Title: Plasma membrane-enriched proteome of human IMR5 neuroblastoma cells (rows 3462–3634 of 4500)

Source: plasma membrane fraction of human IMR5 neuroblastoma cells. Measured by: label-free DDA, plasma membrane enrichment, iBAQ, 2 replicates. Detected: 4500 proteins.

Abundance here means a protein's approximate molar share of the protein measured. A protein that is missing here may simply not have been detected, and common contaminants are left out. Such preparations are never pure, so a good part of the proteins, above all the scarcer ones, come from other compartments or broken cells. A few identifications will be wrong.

* PSME3IP1 – PSME3-interacting protein: 4 ppm, annotated in: nucleus
* TACO1 – Translational activator of cytochrome c oxidase 1: 4 ppm, detected in 1 of 2, annotated in: mitochondrion
* LETMD1 – LETM1 domain-containing protein 1: 4 ppm, annotated in: mitochondrion and nucleus
* EXOC6 – Exocyst complex component 6: 4 ppm, annotated in: cytoplasm and perinuclear region
* FKBP15 – FK506-binding protein 15: 4 ppm, annotated in: cytoplasm and cell projection
* CNNM1 – Metal transporter CNNM1: 4 ppm, annotated in: cell membrane
* PPIC – Peptidyl-prolyl cis-trans isomerase C: 4 ppm, annotated in: cytoplasm
* HNRNPH2 – Heterogeneous nuclear ribonucleoprotein H2: 4 ppm, detected in 1 of 2, annotated in: nucleus and nucleoplasm
* MRPS33 – Small ribosomal subunit protein mS33: 3.9 ppm, detected in 1 of 2, annotated in: mitochondrion
* ITCH – E3 ubiquitin-protein ligase Itchy homolog: 3.9 ppm, annotated in: cell membrane and cytoplasm
* TMEM130 – Transmembrane protein 130: 3.9 ppm, detected in 1 of 2, annotated in: Golgi
* DCAF8 – DDB1- and CUL4-associated factor 8: 3.9 ppm, annotated in: nucleus and cytoplasm
* SRCIN1 – SRC kinase signaling inhibitor 1: 3.9 ppm, annotated in: cytoplasm and cytoskeleton
* TARBP2 – RISC-loading complex subunit TARBP2: 3.9 ppm, detected in 1 of 2, annotated in: cytoplasm and perinuclear region
* TTC13 – Tetratricopeptide repeat protein 13: 3.9 ppm
* MAPK8 – Mitogen-activated protein kinase 8: 3.9 ppm, annotated in: cytoplasm and nucleus
* DDX49 – Probable ATP-dependent RNA helicase DDX49: 3.9 ppm, annotated in: nucleus and nucleolus
* SEPTIN8 – Septin-8: 3.9 ppm, annotated in: cytoplasm and cytoskeleton
* PNPT1 – Polyribonucleotide nucleotidyltransferase 1, mitochondrial: 3.9 ppm, annotated in: cytoplasm and mitochondrion
* SUCLG1 – Succinate--CoA ligase [ADP/GDP-forming] subunit alpha, mitochondrial: 3.9 ppm, detected in 1 of 2, annotated in: mitochondrion
* AHCYL2 – Adenosylhomocysteinase 3: 3.9 ppm, annotated in: cytoplasm and microsome
* CPXM1 – Probable carboxypeptidase X1: 3.8 ppm, detected in 1 of 2, annotated in: secreted
* ZDHHC15 – Palmitoyltransferase ZDHHC15: 3.8 ppm, annotated in: Golgi and postsynaptic density
* KCMF1 – E3 ubiquitin-protein ligase KCMF1: 3.8 ppm, annotated in: cytoplasm and late endosome
* PICK1 – PRKCA-binding protein: 3.8 ppm, detected in 1 of 2, annotated in: cytoplasm and perinuclear region
* GRK3 – G protein-coupled receptor kinase 3: 3.8 ppm, annotated in: postsynapse and presynapse
* MAPK10 – Mitogen-activated protein kinase 10: 3.8 ppm, annotated in: cytoplasm and membrane
* ATG5 – Autophagy protein 5: 3.8 ppm, detected in 1 of 2, annotated in: cytoplasm and preautophagosomal structure membrane
* ILDR2 – Immunoglobulin-like domain-containing receptor 2: 3.8 ppm, annotated in: endoplasmic reticulum and cell junction
* ABCA5 – Cholesterol transporter ABCA5: 3.8 ppm, annotated in: Golgi and lysosome
* ASMTL – Probable bifunctional dTTP/UTP pyrophosphatase/methyltransferase protein: 3.8 ppm, detected in 1 of 2
* RBM17 – Splicing factor 45: 3.8 ppm, detected in 1 of 2, annotated in: nucleus
* CERK – Ceramide kinase: 3.8 ppm, detected in 1 of 2, annotated in: cytoplasm and cell membrane
* KLC2 – Kinesin light chain 2: 3.8 ppm, annotated in: cytoplasm and cytoskeleton
* ZFR – Zinc finger RNA-binding protein: 3.8 ppm, annotated in: nucleus and cytoplasm
* USP39 – Ubiquitin carboxyl-terminal hydrolase 39: 3.8 ppm, detected in 1 of 2, annotated in: nucleus
* PHF10 – PHD finger protein 10: 3.8 ppm, annotated in: nucleus
* HARS2 – Histidine--tRNA ligase, mitochondrial: 3.7 ppm, annotated in: mitochondrion
* SMPD1 – Sphingomyelin phosphodiesterase: 3.7 ppm, annotated in: lysosome and lipid droplet
* BSDC1 – BSD domain-containing protein 1: 3.7 ppm
* PBDC1 – Protein PBDC1: 3.7 ppm, detected in 1 of 2
* GOLGA3 – Golgin subfamily A member 3: 3.7 ppm, annotated in: cytoplasm and Golgi
* TMTC4 – Protein O-mannosyl-transferase TMTC4: 3.7 ppm, annotated in: membrane and endoplasmic reticulum
* UGDH – UDP-glucose 6-dehydrogenase: 3.7 ppm
* GUSB – Beta-glucuronidase: 3.7 ppm, annotated in: lysosome
* RING1 – E3 ubiquitin-protein ligase RING1: 3.7 ppm, detected in 1 of 2, annotated in: nucleus
* ASIC1 – Acid-sensing ion channel 1: 3.7 ppm, annotated in: cell membrane and postsynaptic cell membrane
* TBCC – Tubulin-specific chaperone C: 3.7 ppm, annotated in: cytoplasm
* APBB1 – Amyloid beta precursor protein binding family B member 1: 3.7 ppm, annotated in: cell membrane and cytoplasm
* OSBPL9 – Oxysterol-binding protein-related protein 9: 3.7 ppm, annotated in: late endosome membrane and Golgi
* GSTM2 – Glutathione S-transferase Mu 2: 3.7 ppm, annotated in: cytoplasm
* PRPF4 – U4/U6 small nuclear ribonucleoprotein Prp4: 3.7 ppm, annotated in: nucleus
* TFB2M – Dimethyladenosine transferase 2, mitochondrial: 3.7 ppm, annotated in: mitochondrion
* POLD2 – DNA polymerase delta subunit 2: 3.7 ppm, annotated in: nucleus
* SH2D3C – SH2 domain-containing protein 3C: 3.7 ppm, annotated in: cytoplasm and cell membrane
* ACAP2 – Arf-GAP with coiled-coil, ANK repeat and PH domain-containing protein 2: 3.7 ppm, annotated in: cell membrane and endosome membrane
* PNPO – Pyridoxine-5'-phosphate oxidase: 3.6 ppm
* RPS19BP1 – Active regulator of SIRT1: 3.6 ppm, detected in 1 of 2, annotated in: nucleus and nucleolus
* GLTP – Glycolipid transfer protein: 3.6 ppm, annotated in: cytoplasm
* PPM1B – Protein phosphatase 1B: 3.6 ppm, annotated in: cytoplasm and cytosol
* WDR11 – WD repeat-containing protein 11: 3.6 ppm, annotated in: cytoplasm and cytoskeleton
* MAP2K6 – Dual specificity mitogen-activated protein kinase kinase 6: 3.6 ppm, annotated in: nucleus and cytoplasm
* CDKN2AIPNL – CDKN2AIP N-terminal-like protein: 3.6 ppm, detected in 1 of 2
* WASH3P/WASH2P/WASHC1 – Putative WAS protein family homolog 3: 3.6 ppm, detected in 1 of 2, annotated in: early endosome and early endosome membrane
* TP53BP2 – Apoptosis-stimulating of p53 protein 2: 3.6 ppm, annotated in: cytoplasm and perinuclear region
* DNAAF10 – Dynein axonemal assembly factor 10: 3.6 ppm, detected in 1 of 2, annotated in: dynein axonemal particle
* SLC6A17 – Sodium-dependent neutral amino acid transporter SLC6A17: 3.6 ppm, annotated in: cytoplasmic vesicle and secretory vesicle
* RBM10 – RNA-binding protein 10: 3.6 ppm, annotated in: nucleus
* NBN – Nibrin: 3.6 ppm, detected in 1 of 2, annotated in: nucleus and chromosome
* JSRP1 – Junctional sarcoplasmic reticulum protein 1: 3.6 ppm, detected in 1 of 2, annotated in: sarcoplasmic reticulum membrane and endoplasmic reticulum
* ZFAND5 – AN1-type zinc finger protein 5: 3.6 ppm, annotated in: cytoplasm
* WDR5 – WD repeat-containing protein 5: 3.6 ppm, detected in 1 of 2, annotated in: nucleus
* SNX13 – Sorting nexin-13: 3.6 ppm, annotated in: early endosome membrane
* MRPS9 – Small ribosomal subunit protein uS9m: 3.6 ppm, annotated in: mitochondrion
* ECI1 – Enoyl-CoA delta isomerase 1, mitochondrial: 3.6 ppm, annotated in: mitochondrion
* MACROH2A2 – Core histone macro-H2A.2: 3.5 ppm, detected in 1 of 2, annotated in: nucleus and chromosome
* MUL1 – Mitochondrial ubiquitin ligase activator of NFKB 1: 3.5 ppm, annotated in: mitochondrion and peroxisome
* DDX56 – Probable ATP-dependent RNA helicase DDX56: 3.5 ppm, annotated in: nucleus and nucleolus
* THUMPD3 – tRNA (guanine(6)-N(2))-methyltransferase THUMP3: 3.5 ppm, annotated in: cytoplasm
* MFSD10 – Major facilitator superfamily domain-containing protein 10: 3.5 ppm, detected in 1 of 2, annotated in: nucleus and cell membrane
* RUNDC3A – RUN domain-containing protein 3A: 3.5 ppm
* CSTF2 – Cleavage stimulation factor subunit 2: 3.5 ppm, annotated in: nucleus
* USP24 – Ubiquitin carboxyl-terminal hydrolase 24: 3.5 ppm
* ELAC2 – Zinc phosphodiesterase ELAC protein 2: 3.5 ppm, annotated in: mitochondrion and nucleus
* LIFR – Leukemia inhibitory factor receptor: 3.5 ppm, annotated in: cell membrane and secreted
* SLC44A5 – Choline transporter-like protein 5: 3.5 ppm, annotated in: cell membrane
* SNX30 – Sorting nexin-30: 3.5 ppm, detected in 1 of 2, annotated in: early endosome membrane
* VPS51 – Vacuolar protein sorting-associated protein 51 homolog: 3.5 ppm, annotated in: Golgi and recycling endosome
* TARS2 – Threonine--tRNA ligase, mitochondrial: 3.5 ppm, annotated in: mitochondrion
* EXOC3 – Exocyst complex component 3: 3.5 ppm, annotated in: cytoplasm and perinuclear region
* SLC10A7 – Sodium/bile acid cotransporter 7: 3.5 ppm, detected in 1 of 2, annotated in: cell membrane and endoplasmic reticulum
* POGZ – Pogo transposable element with ZNF domain: 3.5 ppm, annotated in: nucleus and chromosome
* MYCBP2 – E3 ubiquitin-protein ligase MYCBP2: 3.5 ppm, annotated in: nucleus and cell projection
* AAR2 – Protein AAR2 homolog: 3.5 ppm
* CHST12 – Carbohydrate sulfotransferase 12: 3.5 ppm, detected in 1 of 2, annotated in: Golgi
* GALK1 – Galactokinase: 3.5 ppm, detected in 1 of 2
* PLRG1 – Pleiotropic regulator 1: 3.5 ppm, detected in 1 of 2, annotated in: nucleus
* FMR1 – Fragile X messenger ribonucleoprotein 1: 3.5 ppm, annotated in: cytoplasm and cytoplasmic ribonucleoprotein granule
* MYO18A – Unconventional myosin-XVIIIa: 3.4 ppm, annotated in: Golgi and cytoplasm
* KYAT3 – Kynurenine--oxoglutarate transaminase 3: 3.4 ppm
* OGA – Protein O-GlcNAcase: 3.4 ppm, annotated in: nucleus and cytoplasm
* PHACTR4 – Phosphatase and actin regulator 4: 3.4 ppm, annotated in: cytoplasm and cell projection
* CEP43 – Centrosomal protein 43: 3.4 ppm, annotated in: cytoplasm and cytoskeleton
* ZDHHC14 – Palmitoyltransferase ZDHHC14: 3.4 ppm, annotated in: endoplasmic reticulum and Golgi
* ANAPC5 – Anaphase-promoting complex subunit 5: 3.4 ppm, annotated in: nucleus and cytoplasm
* NOL6 – Nucleolar protein 6: 3.4 ppm, annotated in: nucleus and nucleolus
* PIP4K2A – Phosphatidylinositol 5-phosphate 4-kinase type-2 alpha: 3.4 ppm, detected in 1 of 2, annotated in: cell membrane and nucleus
* RAD50 – DNA repair protein RAD50: 3.4 ppm, annotated in: nucleus and chromosome
* TCP11L1 – T-complex protein 11-like protein 1: 3.4 ppm
* CALHM2 – Calcium homeostasis modulator protein 2: 3.4 ppm, annotated in: cell membrane
* NOC4L – Nucleolar complex protein 4 homolog: 3.4 ppm, annotated in: nucleus and nucleolus
* IL1RAP – Interleukin-1 receptor accessory protein: 3.4 ppm, annotated in: cell membrane and secreted
* ACOT13 – Acyl-coenzyme A thioesterase 13: 3.4 ppm, detected in 1 of 2, annotated in: cytoplasm and cytosol
* VASP – Vasodilator-stimulated phosphoprotein: 3.4 ppm, annotated in: cytoplasm and cytoskeleton
* UAP1 – UDP-N-acetylhexosamine pyrophosphorylase: 3.4 ppm, annotated in: cytoplasm and cytosol
* SUCO – SUN domain-containing ossification factor: 3.4 ppm, annotated in: rough endoplasmic reticulum membrane
* RABGEF1 – Rab5 GDP/GTP exchange factor: 3.3 ppm, detected in 1 of 2, annotated in: cytoplasm and early endosome
* POLR1A – DNA-directed RNA polymerase I subunit RPA1: 3.3 ppm, annotated in: nucleus and nucleolus
* DRG2 – Developmentally-regulated GTP-binding protein 2: 3.3 ppm, annotated in: nucleus and cytoplasm
* DNAJB14 – DnaJ homolog subfamily B member 14: 3.3 ppm, annotated in: endoplasmic reticulum and nucleus
* CPSF1 – Cleavage and polyadenylation specificity factor subunit 1: 3.3 ppm, annotated in: nucleus and nucleoplasm
* C1orf226 – Uncharacterized protein C1orf226: 3.3 ppm, detected in 1 of 2
* PPOX – Protoporphyrinogen oxidase: 3.3 ppm, annotated in: mitochondrion
* WDCP – WD repeat and coiled-coil-containing protein: 3.3 ppm
* MLST8 – Target of rapamycin complex subunit LST8: 3.3 ppm, detected in 1 of 2, annotated in: lysosome and cytoplasm
* TAPT1 – Transmembrane anterior posterior transformation protein 1 homolog: 3.3 ppm, annotated in: cytoplasm and cytoskeleton
* KCNT1 – Potassium channel subfamily T member 1: 3.3 ppm, annotated in: cell membrane
* POLG – DNA polymerase subunit gamma-1: 3.3 ppm, annotated in: mitochondrion
* AMOT – Angiomotin: 3.3 ppm, annotated in: cell junction and tight junction
* MSH2 – DNA mismatch repair protein Msh2: 3.3 ppm, annotated in: nucleus and chromosome
* RTN4RL2 – Reticulon-4 receptor-like 2: 3.3 ppm, annotated in: cell membrane and membrane raft
* LRRN1 – Leucine-rich repeat neuronal protein 1: 3.3 ppm, annotated in: membrane
* ENTPD6 – Ectonucleoside triphosphate diphosphohydrolase 6: 3.3 ppm, annotated in: Golgi and secreted
* PUS1 – Pseudouridylate synthase 1 homolog: 3.3 ppm, annotated in: mitochondrion and nucleus
* MARCHF6 – E3 ubiquitin-protein ligase MARCHF6: 3.3 ppm, annotated in: endoplasmic reticulum
* MCMBP – Mini-chromosome maintenance complex-binding protein: 3.3 ppm, detected in 1 of 2, annotated in: nucleus
* BRCC3 – Lys-63-specific deubiquitinase BRCC36: 3.3 ppm, annotated in: nucleus and cytoplasm
* ARIH1 – E3 ubiquitin-protein ligase ARIH1: 3.3 ppm, annotated in: cytoplasm and nucleus
* POLR3C – DNA-directed RNA polymerase III subunit RPC3: 3.3 ppm, annotated in: nucleus
* STK4 – Serine/threonine-protein kinase 4: 3.2 ppm, annotated in: cytoplasm and nucleus
* STRADB – STE20-related kinase adapter protein beta: 3.2 ppm, annotated in: nucleus and cytoplasm
* BICD1 – Protein bicaudal D homolog 1: 3.2 ppm, annotated in: Golgi
* RABEP1 – Rab GTPase-binding effector protein 1: 3.2 ppm, annotated in: cytoplasm and early endosome
* SUPT5H – Transcription elongation factor SPT5: 3.2 ppm, annotated in: nucleus
* TRMT2A – tRNA (uracil-5-)-methyltransferase homolog A: 3.2 ppm, annotated in: cytoplasm and cytosol
* TSR1 – Pre-rRNA-processing protein TSR1 homolog: 3.2 ppm, annotated in: nucleus and nucleolus
* FBXO7 – F-box only protein 7: 3.2 ppm, annotated in: cytoplasm and nucleus
* CNOT3 – CCR4-NOT transcription complex subunit 3: 3.2 ppm, annotated in: cytoplasm and nucleus
* ADAM17 – Disintegrin and metalloproteinase domain-containing protein 17: 3.2 ppm, annotated in: cell membrane
* WASL – Actin nucleation-promoting factor WASL: 3.2 ppm, detected in 1 of 2, annotated in: cytoplasm and cytoskeleton
* MEGF9 – Multiple epidermal growth factor-like domains protein 9: 3.2 ppm, annotated in: membrane
* ARMCX2 – Armadillo repeat-containing X-linked protein 2: 3.2 ppm, annotated in: mitochondrion
* LIN7B – Protein lin-7 homolog B: 3.2 ppm, annotated in: cell membrane and basolateral cell membrane
* PPP1R12A – Protein phosphatase 1 regulatory subunit 12A: 3.2 ppm, annotated in: cytoplasm and cytoskeleton
* MTA2 – Metastasis-associated protein MTA2: 3.2 ppm, annotated in: nucleus
* TTC19 – Tetratricopeptide repeat protein 19, mitochondrial: 3.2 ppm, annotated in: mitochondrion
* TRAPPC13 – Trafficking protein particle complex subunit 13: 3.2 ppm, detected in 1 of 2
* SAP30BP – SAP30-binding protein: 3.2 ppm, detected in 1 of 2, annotated in: nucleus
* MOV10 – Helicase MOV-10: 3.2 ppm, detected in 1 of 2, annotated in: cytoplasm and p-body
* RSU1 – Ras suppressor protein 1: 3.2 ppm
* WDR81 – WD repeat-containing protein 81: 3.2 ppm, annotated in: early endosome membrane and late endosome membrane
* RBBP9 – Serine hydrolase RBBP9: 3.2 ppm, detected in 1 of 2
* LRCH3 – DISP complex protein LRCH3: 3.2 ppm, annotated in: cytoplasm
* CHEK2 – Serine/threonine-protein kinase Chk2: 3.1 ppm, annotated in: nucleus and pml body
* GTF2E1 – General transcription factor IIE subunit 1: 3.1 ppm, annotated in: nucleus
* WDHD1 – WD repeat and HMG-box DNA-binding protein 1: 3.1 ppm, annotated in: nucleus and nucleoplasm
* RUNDC3B – RUN domain-containing protein 3B: 3.1 ppm
* SGMS1 – Phosphatidylcholine:ceramide cholinephosphotransferase 1: 3.1 ppm, annotated in: Golgi
* ITPRIPL1 – Inositol 1,4,5-trisphosphate receptor-interacting protein-like 1: 3.1 ppm, annotated in: cell membrane
* KNOP1 – Lysine-rich nucleolar protein 1: 3.1 ppm, annotated in: nucleus and nucleolus
* SLC41A3 – Solute carrier family 41 member 3: 3.1 ppm, annotated in: mitochondrion
* LACTB2 – Endoribonuclease LACTB2: 3.1 ppm, detected in 1 of 2, annotated in: mitochondrion
* PIGA – Phosphatidylinositol N-acetylglucosaminyltransferase subunit A: 3.1 ppm, annotated in: endoplasmic reticulum